Title: Mus musculus E3 ubiquitin-protein ligase RNF146 (Rnf146) [Q9CZW6]

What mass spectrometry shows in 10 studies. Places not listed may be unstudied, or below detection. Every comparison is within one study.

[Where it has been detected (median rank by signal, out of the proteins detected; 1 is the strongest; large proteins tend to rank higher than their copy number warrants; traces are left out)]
• late 1-cell embryo  rank 3200 of 5200 (2 studies, 2900 to 3500)
• MII oocytes  rank 3400 of 5200 (2 studies, 3200 to 3600)
• spinal cord macrophages  rank 4500 of 8400 (1 study)
• Th2 cells  rank 4700 of 7200 (1 study)
• ML-1 cells  rank 4700 of 7100 (1 study)
• brain  rank 5100 of 7900 (2 studies, 3300 to 6900)

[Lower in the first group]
• activated vs naive — primary B cells from mouse lymph nodes — quantified only in Naive (n=3)
• LPS and IL-4 (24 h) vs naive — CD19+ B cells sorted from lymph nodes of adult C57BL/6 mice — 1.9× (n=3)
• anti-IgM + anti-CD40 + IL-4 (40 h) vs naive — B cells purified from lymph nodes of adult C57BL/6 mice — 2.5× (n=3)
• CD3/CD28 activation for 24 h vs non-stimulated, empty vector — primary CD4+ T cells from mice transduced with an empty vector — 1.6× (n=4)

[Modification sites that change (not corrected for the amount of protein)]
• Y105 phosphotyrosine (Q9CZW6): Fgfr2 lacking exon 18 vs full-length Fgfr2 — mouse NMuMG mammary epithelial cells stably expressing the indicated construct — 2.8× higher (n=3)